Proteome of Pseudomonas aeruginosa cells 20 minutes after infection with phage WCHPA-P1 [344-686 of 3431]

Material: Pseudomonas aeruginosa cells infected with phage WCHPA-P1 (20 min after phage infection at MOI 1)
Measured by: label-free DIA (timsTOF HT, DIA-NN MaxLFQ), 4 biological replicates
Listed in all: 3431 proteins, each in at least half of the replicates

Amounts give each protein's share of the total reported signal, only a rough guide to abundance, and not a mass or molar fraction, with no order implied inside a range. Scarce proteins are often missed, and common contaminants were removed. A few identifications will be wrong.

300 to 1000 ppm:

| Gene | Accession | Description |
| --- | --- | --- |
| 287.24866.peg.38 | 287.24866.peg.38 |  |
| accB | P37799 | Biotin carboxyl carrier protein of acetyl-CoA carboxylase |
| ackA | Q9I5A4 | Acetate kinase |
| acsA1 | Q9I558 | Acetyl-coenzyme A synthetase 1 |
| adk | Q9HXV4 | Adenylate kinase |
| algB | P23747 | Alginate biosynthesis transcriptional regulatory protein AlgB |
| algR | P26275 | Positive alginate biosynthesis regulatory protein |
| alr | Q9HUN4 | Alanine racemase, biosynthetic |
| amgR | Q9HTY9 | DNA-binding dual transcriptional regulator OmpR |
| amiB | Q9HUL7 | N-acetylmuramoyl-L-alanine amidase |
| ampC | P24735 | Beta-lactamase |
| anr | P23926 | Transcriptional activator protein anr |
| ansA | Q9I1L6 | L-asparaginase I |
| aotP | O30506 | Arginine/ornithine transport ATP-binding protein AotP |
| argJ | Q9HW04 | Arginine biosynthesis bifunctional protein ArgJ |
| arnC | Q9HY64 | Undecaprenyl-phosphate 4-deoxy-4-formamido-L-arabinose transferase |
| aruC | O30508 | Succinylornithine transaminase/acetylornithine aminotransferase |
| aruG | P80358 | Arginine N-succinyltransferase subunit beta |
| astD | O50174 | N-succinylglutamate 5-semialdehyde dehydrogenase |
| atpH | Q9HT17 | ATP synthase subunit delta |
| bauC | Q9I702 | Malonate-semialdehyde dehydrogenase |
| bioA | Q9I693 | Adenosylmethionine-8-amino-7-oxononanoate aminotransferase |
| cafA | Q9HVU4 | Ribonuclease G |
| calB | Q9I6C8 | Probable coniferyl aldehyde dehydrogenase |
| carA | P38098 | Carbamoyl phosphate synthase small chain |
| cbrB | Q9HV73 | Two-component response regulator CbrB |
| ccoN1 | Q9I3G3 | cytochrome-c oxidase |
| cheB1 | O87125 | Protein-glutamate methylesterase/protein-glutamine glutaminase 1 |
| chpA | Q9I696 | histidine kinase |
| clpA | Q9I0L8 | ATP-binding protease component ClpA |
| cmpX | Q9ZIH0 | Small-conductance mechanosensitive channel |
| cobO | Q9I472 | Corrinoid adenosyltransferase |
| copI | Q9I036 | Copper-resistant cuproprotein CopI |
| cspA | P95459 | Major cold shock protein CspA |
| cysD | O50273 | Sulfate adenylyltransferase subunit 2 |
| cysNC | O50274 | Bifunctional enzyme CysN/CysC |
| czcA | Q9I0W2 | Resistance-Nodulation-Cell Division (RND) divalent metal cation efflux transporter CzcA |
| dapD | G3XD76 | 2,3,4,5-tetrahydropyridine-2,6-dicarboxylate N-succinyltransferase |
| darP | Q9HVU8 | Dual-action ribosomal maturation protein DarP |
| deaD | Q9I003 | ATP-dependent RNA helicase DeaD |
| desT | Q9HUS3 | DesT |
| dnaA | Q9I7C5 | Chromosomal replication initiator protein DnaA |
| dnaB | Q9HUN3 | Replicative DNA helicase |
| dnaE | Q9HXZ1 | DNA polymerase III subunit alpha |
| dnaX | Q9I3I1 | DNA polymerase III subunit gamma/tau |
| edd | P31961 | Phosphogluconate dehydratase |
| eno | Q9HXZ5 | Enolase |
| etfA | Q9HZP7 | Electron transfer flavoprotein subunit alpha |
| fabD | G3XCZ6 | Malonyl CoA-acyl carrier protein transacylase |
| fabF1 | G3XDA2 | 3-oxoacyl-[acyl-carrier-protein] synthase 2 |
| fabI | Q9ZFE4 | Enoyl-[acyl-carrier-protein] reductase [NADH] FabI |
| fabZ | Q9HXY7 | 3-hydroxyacyl-[acyl-carrier-protein] dehydratase FabZ |
| fbp | Q9HU73 | Fructose-1,6-bisphosphatase class 1 |
| fdnG | Q14T72 | Formate dehydrogenase-O, major subunit |
| fimL | Q9I2S3 | Scaffold protein FimL |
| fimW | Q9HUK7 | Cyclic-di-GMP receptor FimW |
| fimX | Q9HUK6 | FimX |
| fleN | G3XD64 | Antiactivator FleN |
| fleQ | G3XCV0 | Transcriptional regulator FleQ |
| ftsA | P47203 | Cell division protein FtsA |
| ftsI | G3XD46 | Peptidoglycan D,D-transpeptidase FtsI |
| ftsK | Q9I0M3 | DNA translocase FtsK |
| ftsY | Q9I6C1 | Signal recognition particle receptor FtsY |
| ftsZ | P47204 | Cell division protein FtsZ |
| galU | Q9I291 | UTP--glucose-1-phosphate uridylyltransferase |
| gatB | Q9HVT7 | Aspartyl/glutamyl-tRNA(Asn/Gln) amidotransferase subunit B |
| gcdH | Q9I671 | glutaryl-CoA dehydrogenase (ETF) |
| glmU | Q9HT22 | Bifunctional protein GlmU |
| glpK2 | Q51390 | Glycerol kinase 2 |
| glpR | Q51391 | Glycerol-3-phosphate regulon repressor |
| glyQ | Q9I7B7 | Glycine--tRNA ligase alpha subunit |
| gor | P23189 | Glutathione reductase |
| gshA | Q9HTY6 | Glutamate--cysteine ligase |
| hcp1 | Q9I747 | Protein hcp1 |
| hemA | P42807 | Glutamyl-tRNA reductase |
| hemE | P95458 | Uroporphyrinogen decarboxylase |
| hemL | P48247 | Glutamate-1-semialdehyde 2,1-aminomutase |
| hfq | Q9HUM0 | RNA-binding protein Hfq |
| hldD | Q9HYQ8 | ADP-L-glycero-D-manno-heptose-6-epimerase |
| hom | P29365 | Homoserine dehydrogenase |
| hslV | Q9HUC6 | ATP-dependent protease subunit HslV |
| htpX | Q9I013 | Protease HtpX |
| ilvA1 | Q9I6G0 | L-threonine dehydratase |
| ilvI | Q9HVA0 | Acetolactate synthase |
| infA | P65116 | Translation initiation factor IF-1 |
| infB | Q9HV55 | Translation initiation factor IF-2 |
| ispB | Q9HVL5 | Octaprenyl-diphosphate synthase |
| ispG | Q9HXJ4 | 4-hydroxy-3-methylbut-2-en-1-yl diphosphate synthase (flavodoxin) |
| kdsA | Q9ZFK4 | 2-dehydro-3-deoxyphosphooctonate aldolase |
| kdsB | Q9HZM5 | 3-deoxy-manno-octulosonate cytidylyltransferase |
| ldcA | Q9I2S7 | Lysine decarboxylase LdcA |
| lgt | Q9I6F2 | Phosphatidylglycerol--prolipoprotein diacylglyceryl transferase |
| ligA | Q9I3I4 | DNA ligase |
| lipA | Q9HX25 | Lipoyl synthase |
| lldD | Q9HV37 | L-lactate dehydrogenase |
| lnt | Q9ZI86 | Apolipoprotein N-acyltransferase |
| lon | Q9I2T9 | Lon protease |
| lptH | Q9HVV7 | Lipopolysaccharide export system protein LptH |
| lpxA | Q9X6P4 | Acyl-[acyl-carrier-protein]--UDP-N-acetylglucosamine O-acyltransferase |
| lpxO2 | Q9I522 | Lipopolysaccharide biosynthetic protein LpxO2 |
| mcpN | Q9I055 | Methyl-accepting chemotaxis protein McpN |
| metF | Q9I687 | Methylenetetrahydrofolate reductase |
| metN2 | Q9HT70 | Methionine import ATP-binding protein MetN 2 |
| miaB | Q51470 | tRNA-2-methylthio-N(6)-dimethylallyladenosine synthase |
| mliC | Q9I574 | Membrane-bound lysozyme inhibitor of C-type lysozyme |
| mnmG | Q9HT09 | tRNA uridine 5-carboxymethylaminomethyl modification enzyme MnmG |
| mrcA | Q07806 | Penicillin-binding protein 1A |
| msbA | Q9HUG8 | ATP-dependent lipid A-core flippase |
| murF | Q9HVZ7 | UDP-N-acetylmuramoyl-tripeptide--D-alanyl-D-alanine ligase |
| nadE | Q9HUP3 | NH(3)-dependent NAD(+) synthetase |
| narK2 | Q9HXD4 | Nitrate/nitrite transporter |
| nhaP | G3XD29 | Na(+)/H(+) antiporter NhaP |
| nirL | P95413 | Siroheme decarboxylase NirL subunit |
| nirQ | Q51481 | Denitrification regulatory protein NirQ |
| nqrC | Q9HZK8 | Na(+)-translocating NADH-quinone reductase subunit C |
| nqrF | Q9HZL1 | Na(+)-translocating NADH-quinone reductase subunit F |
| nrdJb | Q9HT77 | ribonucleoside-diphosphate reductase |
| nuoH | Q9I0J5 | NADH-quinone oxidoreductase subunit H |
| nuoI | Q9I0J4 | NADH-quinone oxidoreductase subunit I |
| nuoN | Q9I0I9 | NADH-quinone oxidoreductase subunit N |
| nusB | Q9HWX6 | Transcription antitermination protein NusB |
| obg | Q9HVL8 | GTPase Obg |
| opdT | Q9I0X7 | Tyrosine porin OpdT |
| oprE | G3XDA5 | Anaerobically-induced outer membrane porin OprE |
| PA0102 | Q9I730 | Carbonic anhydrase |
| PA0277 | Q9I6L3 | Peptidase M48 domain-containing protein |
| PA0329 | Q9I6G2 | UPF0339 protein PA0329 |
| PA0354 | Q9I6D9 | Uncharacterized protein |
| PA0392 | P25254 | Uncharacterized protein PA0392 |
| PA0449 | Q9I669 | HotDog ACOT-type domain-containing protein |
| PA0459 | Q9I659 | Probable ClpA/B protease ATP binding subunit |
| PA0494 | Q9I624 | Probable acyl-CoA carboxylase subunit |
| PA0508 | Q9I610 | Probable acyl-CoA dehydrogenase |
| PA0542 | Q9I5Z4 | DUF1090 domain-containing protein |
| PA0563 | Q9I5X3 | DUF805 domain-containing protein |
| PA0653 | G3XDA4 | OsmC family protein |
| PA0659 | Q9I5R2 | DUF805 domain-containing protein |
| PA0794 | Q9I5E4 | Probable aconitate hydratase |
| PA0833 | Q9I5A7 | OmpA-like domain-containing protein |
| PA0902 | G3XD13 | Aromatic amino acid beta-eliminating lyase/threonine aldolase domain-containing protein |
| PA0938 | Q9I520 | Chain-length determining protein |
| PA0961 | Q9I4Z8 | Probable cold-shock protein |
| PA1009 | Q9I4W4 | Glycine cleavage system transcriptional repressor |
| PA1159 | Q9I4H8 | Probable cold-shock protein |
| PA1342 | Q9I402 | L-glutamate/L-aspartate-binding protein |
| PA1458 | G3XCT6 | Chemotaxis protein CheA |
| PA1520 | Q9I3J3 | Probable transcriptional regulator |
| PA1526 | Q9I3I7 | Probable transcriptional regulator |
| PA1551 | Q9I3G6 | Probable ferredoxin |
| PA1608 | Q9I3B3 | Probable chemotaxis transducer |
| PA1618 | Q9I3A4 | Putative esterase PA1618 |
| PA1689 | Q9I338 | Sulfatase N-terminal domain-containing protein |
| PA1750 | Q9I2Y7 | Phospho-2-dehydro-3-deoxyheptonate aldolase |
| PA1766 | Q9I2X3 | ATP-grasp domain-containing protein |
| PA1768 | Q9I2X1 | Putative ATP-dependent zinc protease domain-containing protein |
| PA1789 | Q9I2V3 | UspA domain-containing protein |
| PA1810 | Q9I2T4 | Probable binding protein component of ABC transporter |
| PA1828 | Q9I2R7 | Probable short-chain dehydrogenase |
| PA2044 | Q9I271 | Cysteine protease |
| PA2265 | Q9I1K8 | Gluconate dehydrogenase |
| PA2524 | Q9I0V9 | Sensor protein |
| PA2575 | Q9I0R1 | Nitroreductase domain-containing protein |
| PA2662 | Q9I0H6 | Short-chain dehydrogenase |
| PA2760 | Q9I083 | Probable outer membrane protein |
| PA2770 | Q9I073 | Uncharacterized isomerase PA2770 |
| PA2776 | Q9I067 | FAD dependent oxidoreductase domain-containing protein |
| PA2815 | Q9I028 | Acyl-coenzyme A dehydrogenase |
| PA2823 | Q9I020 | Uncharacterized protein |
| PA2828 | Q9I015 | alanine transaminase |
| PA2953 | Q9HZP5 | Electron transfer flavoprotein-ubiquinone oxidoreductase |
| PA2973 | Q9HZN1 | Probable peptidase |
| PA2986 | Q9HZL8 | Lipoprotein-releasing ABC transporter permease subunit |
| PA3110 | Q9HZA9 | SPOR domain-containing protein |
| PA3205 | Q9HZ35 | LTXXQ domain protein |
| PA3225 | Q9HZ15 | Probable transcriptional regulator |
| PA3262 | Q9HYX8 | Peptidyl-prolyl cis-trans isomerase |
| PA3313 | Q9HYT1 | Solute-binding protein family 3/N-terminal domain-containing protein |
| PA3349 | Q9HYP7 | Probable chemotaxis protein |
| PA3468 | Q9HYD8 | Mechanosensitive ion channel MscS domain-containing protein |
| PA3539 | Q9HY72 | UPF0246 protein PA3539 |
| PA3566 | Q9HY51 | ABM domain-containing protein |
| PA3567 | Q9HY50 | Zinc-type alcohol dehydrogenase-like protein |
| PA3615 | Q9HY11 | AMP nucleosidase |
| PA3691 | Q9HXU9 | DUF4398 domain-containing protein |
| PA3726 | Q9HXR6 | YaeQ family protein |
| PA3731 | Q9HXR1 | PspA/IM30 family protein |
| PA3827 | Q9HXH5 | LPS export ABC transporter permease LptG |
| PA3828 | Q9HXH4 | Lipopolysaccharide export system permease protein LptF |
| PA3981 | Q9HX38 | PhoH-like protein |
| PA4011 | Q9HX16 | Phosphatidic acid phosphatase type 2/haloperoxidase domain-containing protein |
| PA4115 | Q9HWR5 | AMP nucleosidase |
| PA4180 | Q9HWK1 | Probable acetolactate synthase large subunit |
| PA4292 | Q9HWA8 | Phosphate transporter |
| PA4308 | Q9HW92 | AAA+ ATPase domain-containing protein |
| PA4395 | Q9HW11 | Cyclic di-GMP-binding protein PA4395 |
| PA4453 | Q9HVW4 | Toluene tolerance protein |
| PA4454 | Q9HVW3 | Mce/MlaD domain-containing protein |
| PA4456 | Q9HVW1 | Probable ATP-binding component of ABC transporter |
| PA4489 | Q9HVT2 | Alpha-2-macroglobulin homolog |
| PA4576 | Q9HVK8 | endopeptidase La |
| PA4606 | Q9HVI3 | CstA N-terminal domain-containing protein |
| PA4621 | Q9HVH0 | Probable oxidoreductase |
| PA4636 | Q9HVF5 | Phospholipid/glycerol acyltransferase domain-containing protein |
| PA4684 | Q9HVB1 | DUF3375 domain-containing protein |
| PA4686 | Q9HVA9 | Chromosome partitioning protein ParA |
| PA4753 | P95453 | Probable RNA-binding protein PA4753 |
| PA4772 | Q9HV36 | D-lactate dehydrogenase (cytochrome) |
| PA4775 | Q9HV33 | DUF155 domain-containing protein |
| PA4886 | Q9HUS7 | Sensor protein |
| PA4960 | Q9HUK5 | Phosphoserine phosphatase |
| PA4961 | Q9HUK4 | Histidine kinase |
| PA4991 | Q9HUH4 | Probable FAD-dependent oxidoreductase PA4991 |
| PA5004 | Q9HUG1 | Probable glycosyl transferase |
| PA5005 | Q9HUG0 | Probable carbamoyl transferase |
| PA5080 | Q9HUA3 | Proline iminopeptidase |
| PA5146 | Q9HU38 | AsmA domain-containing protein |
| PA5257 | Q9HTT8 | HemY N-terminal domain-containing protein |
| PA5312 | Q9HTP2 | Probable aldehyde dehydrogenase |
| PA5343 | Q9HTL5 | NAD-dependent epimerase/dehydratase domain-containing protein |
| PA5435 | Q9HTD1 | Probable transcarboxylase subunit |
| PA5436 | Q9HTD0 | Biotin carboxylase |
| PA5478 | Q9HT92 | Nucleoside transporter/FeoB GTPase Gate domain-containing protein |
| PA5528 | Q9HT45 | Tim44-like domain-containing protein |
| pepA | O68822 | Cytosol aminopeptidase |
| pgi | Q9HV67 | Glucose-6-phosphate isomerase |
| phhA | P43334 | Phenylalanine-4-hydroxylase |
| phoQ | Q9I4F8 | Two-component sensor PhoQ |
| pilJ | P42257 | Protein PilJ |
| pilN | G3XD30 | Type IV pilus inner membrane component PilN |
| pmpR | Q51423 | Transcriptional regulatory protein PmpR |
| pmrB | Q9HV31 | Sensor protein kinase PmrB |
| ppx | Q9ZN70 | Exopolyphosphatase |
| proB | Q9HVL9 | Glutamate 5-kinase |
| psd | Q9HUK8 | Phosphatidylserine decarboxylase proenzyme |
| pslE | Q9I1N4 | PslE |
| pslL | Q9I1M7 | Acyltransferase 3 domain-containing protein |
| pta | Q9I5A5 | Phosphate acetyltransferase |
| ptsP | G3XD36 | phosphoenolpyruvate--protein phosphotransferase |
| purC | Q9I4W0 | Phosphoribosylaminoimidazole-succinocarboxamide synthase |
| purD | Q9HUV8 | Phosphoribosylamine--glycine ligase |
| purT | Q9HXP3 | Formate-dependent phosphoribosylglycinamide formyltransferase |
| putP | Q9I5F5 | Sodium/proline symporter |
| pyrD | Q9HZF8 | Dihydroorotate dehydrogenase (quinone) |
| pyrE | P50587 | Orotate phosphoribosyltransferase |
| pyrH | O82852 | Uridylate kinase |
| qor | P43903 | Quinone oxidoreductase |
| rbfA | Q9HV56 | Ribosome-binding factor A |
| relA | Q9I524 | GTP pyrophosphokinase |
| ribB | Q9HWX4 | 3,4-dihydroxy-2-butanone 4-phosphate synthase |
| ribF | Q9HVM3 | Riboflavin biosynthesis protein |
| ribH | Q9HWX5 | 6,7-dimethyl-8-ribityllumazine synthase |
| rlpA | Q9X6V6 | Endolytic peptidoglycan transglycosylase RlpA |
| rluD | P33640 | Ribosomal large subunit pseudouridine synthase D |
| rmlA | Q9HU22 | Glucose-1-phosphate thymidylyltransferase |
| rmlC | Q9HU21 | dTDP-4-dehydrorhamnose 3,5-epimerase |
| rmlD | Q9HU23 | dTDP-4-dehydrorhamnose reductase |
| rnc | Q9XCX9 | Ribonuclease 3 |
| rne | Q9HZM8 | Ribonuclease E |
| rocA1 | Q9HX68 | Two-component response regulator RocA1 |
| rplT | Q9I0A2 | Large ribosomal subunit protein bL20 |
| rpoN | P49988 | RNA polymerase sigma-54 factor |
| rpoS | P45684 | RNA polymerase sigma factor RpoS |
| rpsO | Q9HV58 | Small ribosomal subunit protein uS15 |
| sdhB | Q9I3D4 | Succinate dehydrogenase iron-sulfur subunit |
| secE | Q9HWC3 | Protein translocase subunit SecE |
| secF | Q9HXI2 | Protein translocase subunit SecF |
| speC | Q9HVQ3 | ornithine decarboxylase |
| speE2 | Q9HV34 | Polyamine aminopropyltransferase 2 |
| spoOJ | Q9HT12 | Probable chromosome-partitioning protein ParB |
| spuF | Q9I6I9 | Spermidine/putrescine import ATP-binding protein PotA |
| sstT | Q9I273 | Serine/threonine transporter SstT |
| surA | Q9I5U3 | Chaperone SurA |
| thiO | P33642 | Glycine oxidase |
| thrC | P29363 | Threonine synthase |
| tlpQ | Q9I0I4 | Methyl-accepting chemotaxis protein TlpQ |
| tolA | P50600 | Tol-Pal system protein TolA |
| topA | Q9HZJ5 | DNA topoisomerase 1 |
| trpC | P20577 | Indole-3-glycerol phosphate synthase |
| trpE | P20580 | Anthranilate synthase component 1 |
| truB | P72154 | tRNA pseudouridine synthase B |
| trxB1 | Q9I0M2 | Thioredoxin reductase |
| ttcA | Q9I4E6 | tRNA-cytidine(32) 2-sulfurtransferase |
| tyrS2 | Q9I5Q3 | Tyrosine--tRNA ligase 2 |
| ubiB | Q9HUB8 | Probable protein kinase UbiB |
| upp | Q9HVE6 | Uracil phosphoribosyltransferase |
| uppS | Q9HXY2 | Ditrans,polycis-undecaprenyl-diphosphate synthase ((2E,6E)-farnesyl-diphosphate specific) |
| uup | Q9HZI7 | ATP-binding protein Uup |
| wbpM | Q9HZ86 | Nucleotide sugar epimerase/dehydratase WbpM |
| ychF | Q9HVC2 | Ribosome-binding ATPase YchF |
| yidC | Q9HT06 | Membrane protein insertase YidC |
| zwf | O68282 | Glucose-6-phosphate 1-dehydrogenase |

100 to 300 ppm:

| Gene name | Accession | Protein |
| --- | --- | --- |
| adhA | Q9HTD9 | alcohol dehydrogenase |
| aotM | G3XCZ5 | Histidine/lysine/arginine/ornithine transport system permease protein HisM |
| apeB | Q9HYZ3 | Probable M18 family aminopeptidase 2 |
| aspA | Q9HTD7 | Aspartate ammonia-lyase |
| bamE | O68562 | Outer membrane protein assembly factor BamE |
| ccmE | Q9I3N3 | Cytochrome c-type biogenesis protein CcmE |
| ccmH | Q9I3N0 | Cytochrome c-type biogenesis protein CcmH |
| cheR1 | O87131 | Chemotaxis protein methyltransferase 1 |
| clpV1 | Q9I742 | AAA+ ATPase ClpV1 |
| cysM | Q9I526 | Cysteine synthase B |
| dctD | Q9HU19 | C4-dicarboxylate transport transcriptional regulatory protein DctD |
| fecA | Q9HXB2 | Fe(III) dicitrate transport protein FecA |
| folE2 | Q9I351 | GTP cyclohydrolase 1 2 |
| hemF | P43898 | Oxygen-dependent coproporphyrinogen-III oxidase |
| ibpA | Q9HZ98 | Heat-shock protein IbpA |
| lpxD | Q9HXY6 | UDP-3-O-acylglucosamine N-acyltransferase |
| lrp | Q9HTP6 | Leucine-responsive regulatory protein |
| mnmA | Q9I0L2 | tRNA-specific 2-thiouridylase MnmA |
| moeA1 | Q9HX99 | Molybdopterin molybdenumtransferase |
| mutL | Q9HUL8 | DNA mismatch repair protein MutL |
| nuoA2 | Q9I0K1 | NADH-quinone oxidoreductase subunit A 2 |
| oprG | Q9HWW1 | Outer membrane protein OprG |
| PA0011 | Q9I7B5 | Probable 2-OH-lauroyltransferase |
| PA0020 | Q9I7A7 | LysM domain-containing protein |
| PA0045 | Q9I787 | Curli production assembly/transport component CsgG |
| PA0541 | Q9I5Z5 | Cytochrome c |
| PA1293 | Q9I451 | Strictosidine synthase conserved region domain-containing protein |
| PA1857 | Q9I2N8 | DUF808 domain-containing protein |
| PA1964 | Q9I2E0 | Probable ATP-binding component of ABC transporter |
| PA2197 | Q9I1S0 | Enoyl reductase (ER) domain-containing protein |
| PA2871 | Q9HZX5 | Acyl-CoA thioesterase II |
| PA3047 | Q9HZG1 | Probable D-alanyl-D-alanine carboxypeptidase |
| PA3559 | Q9HY58 | UDP-glucose 6-dehydrogenase |
| PA3922 | Q9HX91 | Uncharacterized protein PA3922 |
| PA4131 | Q9HWQ0 | Probable iron-sulfur protein |
| PA4610 | Q9HVI0 | Copper resistance protein D domain-containing protein |
| PA4633 | Q9HVF8 | Probable chemotaxis transducer |
| PA5076 | Q9HUA7 | Probable binding protein component of ABC transporter |
| PA5209 | Q9HTY1 | CYTH domain-containing protein |
| PA5339 | Q9HTL9 | RidA family protein |
| PA5364 | Q9HTJ6 | Probable two-component response regulator |
| PA5445 | Q9HTC2 | Probable coenzyme A transferase |
| pcoB | Q9I251 | Copper resistance protein B |
| pilB | P22608 | Type IV pilus assembly ATPase PilB |
| pilY1 | Q9HVM8 | Type IV pilus biogenesis factor PilY1 |
| prfA | P42806 | Peptide chain release factor 1 |
| purU1 | Q9HW87 | Formyltetrahydrofolate deformylase |
| rpmH | P29436 | Large ribosomal subunit protein bL34 |
| rsmH | Q9HVZ5 | Ribosomal RNA small subunit methyltransferase H |
| tolR | P50599 | Tol-Pal system protein TolR |
| trpB | P07345 | Tryptophan synthase beta chain |
| ubiD | Q9HTV3 | 3-octaprenyl-4-hydroxybenzoate carboxy-lyase |